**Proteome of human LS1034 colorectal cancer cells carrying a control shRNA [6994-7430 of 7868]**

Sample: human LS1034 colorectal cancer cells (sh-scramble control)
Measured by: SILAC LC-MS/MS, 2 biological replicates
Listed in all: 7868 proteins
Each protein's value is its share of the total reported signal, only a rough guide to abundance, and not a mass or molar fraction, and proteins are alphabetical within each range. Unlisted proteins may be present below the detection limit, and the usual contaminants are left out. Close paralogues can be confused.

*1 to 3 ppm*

| gene name | protein |
| --- | --- |
| AADAT | Kynurenine/alpha-aminoadipate aminotransferase, mitochondrial |
| AASDH | Beta-alanine-activating enzyme |
| ABCC10 | ATP-binding cassette sub-family C member 10 |
| ABHD13 | Protein ABHD13 |
| ABRAXAS1 | BRCA1-A complex subunit Abraxas 1 |
| ACSL6 | Long-chain-fatty-acid--CoA ligase 6 |
| ACVR1 | Activin receptor type-1 |
| ADAM19 | Disintegrin and metalloproteinase domain-containing protein 19 |
| ADCY6 | Adenylate cyclase type 6 |
| AFMID | Kynurenine formamidase |
| AGTPBP1 | Cytosolic carboxypeptidase 1 |
| AK4 | Adenylate kinase 4, mitochondrial |
| ALDH3B1 | Aldehyde dehydrogenase family 3 member B1 |
| ALKBH4 | Alpha-ketoglutarate-dependent dioxygenase alkB homolog 4 |
| ALPI | Intestinal-type alkaline phosphatase |
| ALS2CL | ALS2 C-terminal-like protein |
| AMN1 | Protein AMN1 homolog |
| ANKRD50 | Ankyrin repeat domain-containing protein 50 |
| ARHGAP19 | Rho GTPase-activating protein 19 |
| ARID4A | AT-rich interactive domain-containing protein 4A |
| ARL6 | ADP-ribosylation factor-like protein 6 |
| ATF6B | Cyclic AMP-dependent transcription factor ATF-6 beta |
| ATF7 | Cyclic AMP-dependent transcription factor ATF-7 |
| ATP13A2 | Polyamine-transporting ATPase 13A2 |
| ATP2C2 | Calcium-transporting ATPase type 2C member 2 |
| ATP7A | Copper-transporting ATPase 1 |
| B3GNT8 | UDP-GlcNAc:betaGal beta-1,3-N-acetylglucosaminyltransferase 8 |
| BACH1 | Transcription regulator protein BACH1 |
| BCAS1 | Breast carcinoma-amplified sequence 1 |
| BCDIN3D | RNA 5'-monophosphate methyltransferase |
| BPIFA2 | BPI fold-containing family A member 2 |
| BTBD9 | BTB/POZ domain-containing protein 9 |
| C4orf33 | UPF0462 protein C4orf33 |
| C9orf72 | Guanine nucleotide exchange factor C9orf72 |
| CA12 | Carbonic anhydrase 12 |
| CADPS | Calcium-dependent secretion activator 1 |
| CASD1 | N-acetylneuraminate (7)9-O-acetyltransferase |
| CASZ1 | Zinc finger protein castor homolog 1 |
| CCDC18 | Coiled-coil domain-containing protein 18 |
| CCL15 | C-C motif chemokine 15 |
| CD99L2 | CD99 antigen-like protein 2 |
| CDC14A | Dual specificity protein phosphatase CDC14A |
| CDC25B | M-phase inducer phosphatase 2 |
| CDH3 | Cadherin-3 |
| CDT1 | DNA replication factor Cdt1 |
| CENATAC | Centrosomal AT-AC splicing factor |
| CENPK | Centromere protein K |
| CENPL | Centromere protein L |
| CENPQ | Centromere protein Q |
| CEP128 | Centrosomal protein of 128 kDa |
| CEP20 | Centrosomal protein 20 |
| CEP63 | Centrosomal protein of 63 kDa |
| CEP76 | Centrosomal protein of 76 kDa |
| CFAP298 | Cilia- and flagella-associated protein 298 |
| CHD9 | Chromodomain-helicase-DNA-binding protein 9 |
| CINP | Cyclin-dependent kinase 2-interacting protein |
| CLK4 | Dual specificity protein kinase CLK4 |
| CLOCK | Circadian locomoter output cycles protein kaput |
| CNOT8 | CCR4-NOT transcription complex subunit 8 |
| CNST | Consortin |
| COL1A2 | Collagen alpha-2(I) chain |
| COP1 | E3 ubiquitin-protein ligase COP1 |
| CORO2A | Coronin-2A |
| CPNE7 | Copine-7 |
| CRADD | Death domain-containing protein CRADD |
| CRNN | Cornulin |
| CSNK1G1 | Casein kinase I isoform gamma-1 |
| CSPP1 | Centrosome and spindle pole-associated protein 1 |
| CTIF | CBP80/20-dependent translation initiation factor |
| CTSV | Cathepsin L2 |
| DALRD3 | DALR anticodon-binding domain-containing protein 3 |
| DAPK3 | Death-associated protein kinase 3 |
| DCAF4 | DDB1- and CUL4-associated factor 4 |
| DCLRE1B | 5' exonuclease Apollo |
| DCLRE1C | Protein artemis |
| DEF8 | Differentially expressed in FDCP 8 homolog |
| DENND11 | DENN domain-containing protein 11 |
| DENND3 | DENN domain-containing protein 3 |
| DGLUCY | D-glutamate cyclase, mitochondrial |
| DMTN | Dematin |
| DNAJB4 | DnaJ homolog subfamily B member 4 |
| DNAJC21 | DnaJ homolog subfamily C member 21 |
| DNAL1 | Dynein axonemal light chain 1 |
| DNMT3A | DNA (cytosine-5)-methyltransferase 3A |
| DOP1A | Protein DOP1A |
| DPH1 | 2-(3-amino-3-carboxypropyl)histidine synthase subunit 1 |
| DTD2 | D-aminoacyl-tRNA deacylase 2 |
| DUS4L | tRNA-dihydrouridine(20a/20b) synthase [NAD(P)+]-like |
| E2F6 | Transcription factor E2F6 |
| ELF3 | ETS-related transcription factor Elf-3 |
| ELOVL1 | Very long chain fatty acid elongase 1 |
| ENTPD4 | Ectonucleoside triphosphate diphosphohydrolase 4 |
| ENTPD8 | Ectonucleoside triphosphate diphosphohydrolase 8 |
| EPSTI1 | Epithelial-stromal interaction protein 1 |
| ERN1 | Serine/threonine-protein kinase/endoribonuclease IRE1 |
| ESPN | Espin |
| ETV3 | ETS translocation variant 3 |
| FAHD2B | Oxaloacetate tautomerase FAHD2B, mitochondrial |
| FAM118A | Protein FAM118A |
| FAM76A | Protein FAM76A |
| FAN1 | Fanconi-associated nuclease 1 |
| FANCB | Fanconi anemia group B protein |
| FBRS | Probable fibrosin-1 |
| FBXO3 | F-box only protein 3 |
| FBXO5 | F-box only protein 5 |
| FGFRL1 | Fibroblast growth factor receptor-like 1 |
| FHOD3 | FH1/FH2 domain-containing protein 3 |
| FKRP | Ribitol 5-phosphate transferase FKRP |
| FOXRED2 | FAD-dependent oxidoreductase domain-containing protein 2 |
| FRS2 | Fibroblast growth factor receptor substrate 2 |
| FUT11 | GDP-fucose protein O-fucosyltransferase 4 |
| FUT6 | 4-galactosyl-N-acetylglucosaminide 3-alpha-L-fucosyltransferase FUT6 |
| FZR1 | Fizzy-related protein homolog |
| G3N0V0 |  |
| GAREM1 | GRB2-associated and regulator of MAPK protein 1 |
| GAS8 | Dynein regulatory complex subunit 4 |
| GATA6 | Transcription factor GATA-6 |
| GATAD1 | GATA zinc finger domain-containing protein 1 |
| GFOD2 | Glucose-fructose oxidoreductase domain-containing protein 2 |
| GGACT | Gamma-glutamylaminecyclotransferase |
| GID4 | Glucose-induced degradation protein 4 homolog |
| GK5 | Glycerol kinase 5 |
| GKAP1 | G kinase-anchoring protein 1 |
| GLRX2 | Glutaredoxin-2, mitochondrial |
| GNB5 | Guanine nucleotide-binding protein subunit beta-5 |
| GPAM | Glycerol-3-phosphate acyltransferase 1, mitochondrial |
| GRTP1 | Growth hormone-regulated TBC protein 1 |
| GSTM2 | Glutathione S-transferase Mu 2 |
| GTF2IRD1 | General transcription factor II-I repeat domain-containing protein 1 |
| HASPIN | Serine/threonine-protein kinase haspin |
| HDAC11 | Histone deacetylase 11 |
| HECA | Headcase protein homolog |
| HOXB7 | Homeobox protein Hox-B7 |
| HSCB | Iron-sulfur cluster co-chaperone protein HscB |
| HSH2D | Hematopoietic SH2 domain-containing protein |
| HUS1 | Checkpoint protein HUS1 |
| IL1RN | Interleukin-1 receptor antagonist protein |
| IL6ST | Interleukin-6 receptor subunit beta |
| ING1 | Inhibitor of growth protein 1 |
| INIP | SOSS complex subunit C |
| ITGA5 | Integrin alpha-5 |
| JCHAIN | Immunoglobulin J chain |
| JMY | Junction-mediating and -regulatory protein |
| JUN | Transcription factor Jun |
| KATNIP | Katanin-interacting protein |
| KLHL12 | Kelch-like protein 12 |
| KLHL26 | Kelch-like protein 26 |
| KLKB1 | Plasma kallikrein |
| LARGE2 | Xylosyl- and glucuronyltransferase LARGE2 |
| LETMD1 | LETM1 domain-containing protein 1 |
| LIN54 | Protein lin-54 homolog |
| LMBRD2 | G-protein coupled receptor-associated protein LMBRD2 |
| LNX2 | Ligand of Numb protein X 2 |
| LRR1 | Leucine-rich repeat protein 1 |
| LRRC14 | Leucine-rich repeat-containing protein 14 |
| LRRC45 | Leucine-rich repeat-containing protein 45 |
| LSM11 | U7 snRNA-associated Sm-like protein LSm11 |
| LYRM4 | LYR motif-containing protein 4 |
| MANEAL | Glycoprotein endo-alpha-1,2-mannosidase-like protein |
| MAP1A | Microtubule-associated protein 1A |
| MAP2 | Microtubule-associated protein 2 |
| MAP3K3 | Mitogen-activated protein kinase kinase kinase 3 |
| MAP3K5 | Mitogen-activated protein kinase kinase kinase 5 |
| MAP7D3 | MAP7 domain-containing protein 3 |
| MAPK8IP3 | C-Jun-amino-terminal kinase-interacting protein 3 |
| MARCHF7 | E3 ubiquitin-protein ligase MARCHF7 |
| MARVELD1 | MARVEL domain-containing protein 1 |
| MASP2 | Mannan-binding lectin serine protease 2 |
| MAST2 | Microtubule-associated serine/threonine-protein kinase 2 |
| MCL1 | Induced myeloid leukemia cell differentiation protein Mcl-1 |
| MCOLN3 | Mucolipin-3 |
| MCRIP2 | MAPK regulated corepressor interacting protein 2 |
| MECOM | Histone-lysine N-methyltransferase MECOM |
| MEGF9 | Multiple epidermal growth factor-like domains protein 9 |
| METTL18 | Histidine protein methyltransferase 1 homolog |
| MFHAS1 | Malignant fibrous histiocytoma-amplified sequence 1 |
| MIEF1 | Mitochondrial dynamics protein MIEF1 |
| MOGAT3 | 2-acylglycerol O-acyltransferase 3 |
| MPLKIP | M-phase-specific PLK1-interacting protein |
| MRFAP1L2 | MORF4 family associated protein 1 like 2 |
| MST1/MST1L | Hepatocyte growth factor-like protein |
| MTCL2 | Microtubule cross-linking factor 2 |
| MYL6B | Myosin light chain 6B |
| NAAA | N-acylethanolamine-hydrolyzing acid amidase |
| NACC2 | Nucleus accumbens-associated protein 2 |
| NARF | Nuclear prelamin A recognition factor |
| NAT2 | Arylamine N-acetyltransferase 2 |
| NCCRP1 | F-box only protein 50 |
| NECTIN4 | Nectin-4 |
| NKIRAS1 | NF-kappa-B inhibitor-interacting Ras-like protein 1 |
| NOCT | Nocturnin |
| NPRL2 | GATOR1 complex protein NPRL2 |
| NR1D1 | Nuclear receptor subfamily 1 group D member 1 |
| NR2C1 | Nuclear receptor subfamily 2 group C member 1 |
| NSD1 | Histone-lysine N-methyltransferase, H3 lysine-36 specific |
| NUDT7 | Peroxisomal coenzyme A diphosphatase NUDT7 |
| OBI1 | ORC ubiquitin ligase 1 |
| OIP5 | Protein Mis18-beta |
| OTUD5 | OTU domain-containing protein 5 |
| PCDH11X/PCDH11Y | Protocadherin-11 X-linked |
| PHF19 | PHD finger protein 19 |
| PHF21A | PHD finger protein 21A |
| PIAS4 | E3 SUMO-protein ligase PIAS4 |
| PIGB | GPI alpha-1,2-mannosyltransferase 3 |
| PIGH | Phosphatidylinositol N-acetylglucosaminyltransferase subunit H |
| PIGQ | Phosphatidylinositol N-acetylglucosaminyltransferase subunit Q |
| PLEKHM2 | Pleckstrin homology domain-containing family M member 2 |
| PLEKHN1 | Pleckstrin homology domain-containing family N member 1 |
| PLPP1 | Phospholipid phosphatase 1 |
| POC5 | Centrosomal protein POC5 |
| POLK | DNA polymerase kappa |
| POMGNT2 | Protein O-linked-mannose beta-1,4-N-acetylglucosaminyltransferase 2 |
| POP7 | Ribonuclease P protein subunit p20 |
| PPP1R13B | Apoptosis-stimulating of p53 protein 1 |
| PPP1R18 | Phostensin |
| PRAP1 | Proline-rich acidic protein 1 |
| PRIMPOL | DNA-directed primase/polymerase protein |
| PROSER1 | Proline and serine-rich protein 1 |
| PRR14 | Proline-rich protein 14 |
| PRR14L | Protein PRR14L |
| PRR5 | Proline-rich protein 5 |
| PSRC1 | Proline/serine-rich coiled-coil protein 1 |
| PTPRB | Receptor-type tyrosine-protein phosphatase beta |
| PUS10 | tRNA pseudouridine synthase Pus10 |
| PUSL1 | tRNA pseudouridine synthase-like 1 |
| RAB12 | Ras-related protein Rab-12 |
| RAB30 | Ras-related protein Rab-30 |
| RAD17 | Cell cycle checkpoint protein RAD17 |
| RASSF7 | Ras association domain-containing protein 7 |
| RASSF8 | Ras association domain-containing protein 8 |
| RAVER2 | Ribonucleoprotein PTB-binding 2 |
| RBM48 | RNA-binding protein 48 |
| RBM4B | RNA-binding protein 4B |
| RBMXL1 | RNA binding motif protein, X-linked-like-1 |
| RESF1 | Retroelement silencing factor 1 |
| RFXAP | Regulatory factor X-associated protein |
| RGS10 | Regulator of G-protein signaling 10 |
| RIC8B | Chaperone Ric-8B |
| RIN2 | Ras and Rab interactor 2 |
| RLIM | E3 ubiquitin-protein ligase RLIM |
| RNF10 | E3 ubiquitin-protein ligase RNF10 |
| RNF41 | E3 ubiquitin-protein ligase NRDP1 |
| RNF7 | RING-box protein 2 |
| RORA | Nuclear receptor ROR-alpha |
| RPGRIP1L | Protein fantom |
| RPUSD1 | RNA pseudouridylate synthase domain-containing protein 1 |
| SCIN | Scinderin |
| SCNN1A | Epithelial sodium channel subunit alpha |
| SERINC3 | Serine incorporator 3 |
| SERPINB13 | Serpin B13 |
| SERPINB7 | Serpin B7 |
| SERPINF1 | Pigment epithelium-derived factor |
| SESN2 | Sestrin-2 |
| SFXN5 | Sideroflexin-5 |
| SGTB | Small glutamine-rich tetratricopeptide repeat-containing protein beta |
| SH3BP5L | SH3 domain-binding protein 5-like |
| SH3PXD2A | SH3 and PX domain-containing protein 2A |
| SH3RF1 | E3 ubiquitin-protein ligase SH3RF1 |
| SH3RF2 | E3 ubiquitin-protein ligase SH3RF2 |
| SHROOM2 | Protein Shroom2 |
| SIRT7 | NAD-dependent protein deacetylase sirtuin-7 |
| SLC25A26 | Mitochondrial S-adenosylmethionine carrier protein |
| SLC25A44 | Solute carrier family 25 member 44 |
| SLC25A51 | Mitochondrial nicotinamide adenine dinucleotide transporter SLC25A51 |
| SLC35F5 | Solute carrier family 35 member F5 |
| SMURF2 | E3 ubiquitin-protein ligase SMURF2 |
| SNAP47 | Synaptosomal-associated protein 47 |
| SNAPC1 | snRNA-activating protein complex subunit 1 |
| SNRNP48 | U11/U12 small nuclear ribonucleoprotein 48 kDa protein |
| SPHK2 | Sphingosine kinase 2 |
| SPRY1 | Protein sprouty homolog 1 |
| SPTB | Spectrin beta chain, erythrocytic |
| SSH1 | Protein phosphatase Slingshot homolog 1 |
| STRADA | STE20-related kinase adapter protein alpha |
| SYBU | Syntabulin |
| TANGO2 | Transport and Golgi organization protein 2 homolog |
| TATDN3 | Deoxyribonuclease TATDN3 |
| TBC1D10A | TBC1 domain family member 10A |
| TBC1D22B | TBC1 domain family member 22B |
| TBC1D25 | TBC1 domain family member 25 |
| TCEAL1 | Transcription elongation factor A protein-like 1 |
| TCF7 | Transcription factor 7 |
| TDRKH | Tudor and KH domain-containing protein |
| TECPR1 | Tectonin beta-propeller repeat-containing protein 1 |
| TERF1 | Telomeric repeat-binding factor 1 |
| TFE3 | Transcription factor E3 |
| THAP4 | Peroxynitrite isomerase THAP4 |
| TINAGL1 | Tubulointerstitial nephritis antigen-like |
| TLDC2 | TLD domain-containing protein 2 |
| TM2D3 | TM2 domain-containing protein 3 |
| TMCO4 | Transmembrane and coiled-coil domain-containing protein 4 |
| TMCO6 | Transmembrane and coiled-coil domain-containing protein 6 |
| TMEM132A | Transmembrane protein 132A |
| TMEM143 | Transmembrane protein 143 |
| TNFSF15 | Tumor necrosis factor ligand superfamily member 15 |
| TPCN1 | Two pore channel protein 1 |
| TPCN2 | Two pore channel protein 2 |
| TRAF3 | TNF receptor-associated factor 3 |
| TRAF4 | TNF receptor-associated factor 4 |
| TRAF7 | E3 ubiquitin-protein ligase TRAF7 |
| TRIM13 | E3 ubiquitin-protein ligase TRIM13 |
| TRIM34 | E3 ubiquitin-protein ligase TRIM34 |
| TRIM41 | E3 ubiquitin-protein ligase TRIM41 |
| TRMO | tRNA (adenine(37)-N6)-methyltransferase |
| TTL | Tubulin--tyrosine ligase |
| TTPA | Alpha-tocopherol transfer protein |
| TYSND1 | Peroxisomal leader peptide-processing protease |
| TYW3 | tRNA wybutosine-synthesizing protein 3 homolog |
| ULBP3 | UL16-binding protein 3 |
| UNC119 | Protein unc-119 homolog A |
| USF1 | Upstream stimulatory factor 1 |
| USP1 | Ubiquitin carboxyl-terminal hydrolase 1 |
| VWA3B | von Willebrand factor A domain-containing protein 3B |
| WWC3 | Protein WWC3 |
| WWP1 | NEDD4-like E3 ubiquitin-protein ligase WWP1 |
| XRCC3 | DNA repair protein XRCC3 |
| YJU2B | Probable splicing factor YJU2B |
| ZBTB24 | Zinc finger and BTB domain-containing protein 24 |
| ZDHHC6 | Palmitoyltransferase ZDHHC6 |
| ZER1 | Protein zer-1 homolog |
| ZFYVE1 | Zinc finger FYVE domain-containing protein 1 |
| ZHX2 | Zinc fingers and homeoboxes protein 2 |
| ZNF121 | Zinc finger protein 121 |
| ZNF239 | Zinc finger protein 239 |
| ZNF318 | Zinc finger protein 318 |
| ZNF526 | Zinc finger protein 526 |
| ZNF552 | Zinc finger protein 552 |
| ZNF597 | Zinc finger protein 597 |
| ZNF616 | Zinc finger protein 616 |
| ZNF668 | Zinc finger protein 668 |
| ZNF823 | Zinc finger protein 823 |
| ZSWIM8 | Zinc finger SWIM domain-containing protein 8 |

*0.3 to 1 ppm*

| symbol | description |
| --- | --- |
| ABHD3 | Phospholipase ABHD3 |
| ABITRAM | Protein Abitram |
| ADAT3 | Probable inactive tRNA-specific adenosine deaminase-like protein 3 |
| AGPAT4 | 1-acyl-sn-glycerol-3-phosphate acyltransferase delta |
| ALPK1 | Alpha-protein kinase 1 |
| APBA1 | Amyloid-beta A4 precursor protein-binding family A member 1 |
| ARHGAP23 | Rho GTPase-activating protein 23 |
| ASB3 | Ankyrin repeat and SOCS box protein 3 |
| ASTE1 | Single-strand DNA endonuclease ASTE1 |
| BAHD1 | Bromo adjacent homology domain-containing 1 protein |
| BCORL1 | BCL-6 corepressor-like protein 1 |
| BFSP1 | Filensin |
| CARD8 | Caspase recruitment domain-containing protein 8 |
| CEP95 | Centrosomal protein of 95 kDa |
| CERS5 | Ceramide synthase 5 |
| CLN8 | Protein CLN8 |
| COL1A1 | Collagen alpha-1(I) chain |
| COL4A5/COL4A1 | Collagen alpha-5(IV) chain |
| CTSF | Cathepsin F |
| CYP1A1 | Cytochrome P450 1A1 |
| DAAM1 | Disheveled-associated activator of morphogenesis 1 |
| DENND4B | DENN domain-containing protein 4B |
| DEPDC5 | GATOR1 complex protein DEPDC5 |
| DFFB | DNA fragmentation factor subunit beta |
| DLC1 | Rho GTPase-activating protein 7 |
| DVL1P1/DVL1 | Putative segment polarity protein dishevelled homolog DVL1P1 |
| E2F3 | Transcription factor E2F3 |
| EAPP | E2F-associated phosphoprotein |
| EIF2AK3 | Eukaryotic translation initiation factor 2-alpha kinase 3 |
| EXTL2 | Exostosin-like 2 |
| FBXW4 | F-box/WD repeat-containing protein 4 |
| FGFR1 | Fibroblast growth factor receptor 1 |
| FNBP1 | Formin-binding protein 1 |
| GTF2A1 | Transcription initiation factor IIA subunit 1 |
| GTSE1 | G2 and S phase-expressed protein 1 |
| GZMB | Granzyme B |
| HGSNAT | Heparan-alpha-glucosaminide N-acetyltransferase |
| HJURP | Holliday junction recognition protein |
| HNF4G | Hepatocyte nuclear factor 4-gamma |
| HOXB6 | Homeobox protein Hox-B6 |
| HSPB8 | Heat shock protein beta-8 |
| ICOSLG | ICOS ligand |
| IMMP2L | Mitochondrial inner membrane protease subunit 2 |
| IYD | Iodotyrosine deiodinase 1 |
| KANSL1 | KAT8 regulatory NSL complex subunit 1 |
| KDM2B | Lysine-specific demethylase 2B |
| KLHDC2 | Kelch domain-containing protein 2 |
| KRTCAP3 | Keratinocyte-associated protein 3 |
| LMF1 | Lipase maturation factor 1 |
| MAD2L2 | Mitotic spindle assembly checkpoint protein MAD2B |
| MAP3K21 | Mitogen-activated protein kinase kinase kinase 21 |
| MAPK7 | Mitogen-activated protein kinase 7 |
| MAST4 | Microtubule-associated serine/threonine-protein kinase 4 |
| MB21D2 | Nucleotidyltransferase MB21D2 |
| MERTK | Tyrosine-protein kinase Mer |
| MICALL2 | MICAL-like protein 2 |
| MPV17L2 | Mpv17-like protein 2 |
| N4BP2L2 | NEDD4-binding protein 2-like 2 |
| NABP2/NABP1 | SOSS complex subunit B1 |
| NBR1 | Next to BRCA1 gene 1 protein |
| NCBP2AS2 | Protein NCBP2AS2 |
| NFE2L3 | Nuclear factor erythroid 2-related factor 3 |
| NSUN3 | tRNA (cytosine(34)-C(5))-methyltransferase, mitochondrial |
| PAQR4 | Progestin and adipoQ receptor family member 4 |
| PARD3B | Partitioning defective 3 homolog B |
| PGAP2 | Acyltransferase PGAP2 |
| PGAP6 | Post-GPI attachment to proteins factor 6 |
| PIAS2 | E3 SUMO-protein ligase PIAS2 |
| PIGW | Glucosaminyl-phosphatidylinositol-acyltransferase PIGW |
| PIP5K1C | Phosphatidylinositol 4-phosphate 5-kinase type-1 gamma |
| PLD2 | Phospholipase D2 |
| PLEKHB2 | Pleckstrin homology domain-containing family B member 2 |
| PPP2R2D | Serine/threonine-protein phosphatase 2A 55 kDa regulatory subunit B delta isoform |
| PRELID3B | PRELI domain containing protein 3B |
| RBAK | RB-associated KRAB zinc finger protein |
| RGS14 | Regulator of G-protein signaling 14 |
| RIPK4 | Receptor-interacting serine/threonine-protein kinase 4 |
| RNASEL | 2-5A-dependent ribonuclease |
| RP9 | Retinitis pigmentosa 9 protein |
| RTTN | Rotatin |
| SEMA4D | Semaphorin-4D |
| SKIL | Ski-like protein |
| SLC35D2 | Nucleotide sugar transporter SLC35D2 |
| SMUG1 | Single-strand selective monofunctional uracil DNA glycosylase |
| SNRK | SNF-related serine/threonine-protein kinase |
| SP2 | Transcription factor Sp2 |
| SPDL1 | Protein Spindly |
| SS18L1 | Calcium-responsive transactivator |
| SUV39H1 | Histone-lysine N-methyltransferase SUV39H1 |
| TIFA | TRAF-interacting protein with FHA domain-containing protein A |
| TIGD2 | Tigger transposable element-derived protein 2 |
| TMEM14C | Transmembrane protein 14C |
| TMEM63C | Osmosensitive cation channel TMEM63C |
| TNFAIP3 | Tumor necrosis factor alpha-induced protein 3 |
| TNRC18 | Trinucleotide repeat-containing gene 18 protein |
| TRIM71 | E3 ubiquitin-protein ligase TRIM71 |
| TTC39C | Tetratricopeptide repeat protein 39C |
| ZDHHC7 | Palmitoyltransferase ZDHHC7 |
| ZNF100/ZNF431 | Zinc finger protein 100 |
| ZNF507 | Zinc finger protein 507 |
| ZNF562 | Zinc finger protein 562 |
| ZNF581 | Zinc finger protein 581 |
| ZNF600 | Zinc finger protein 600 |
| ZNF738 | Zinc finger protein 738 |
| ZNRF1 | E3 ubiquitin-protein ligase ZNRF1 |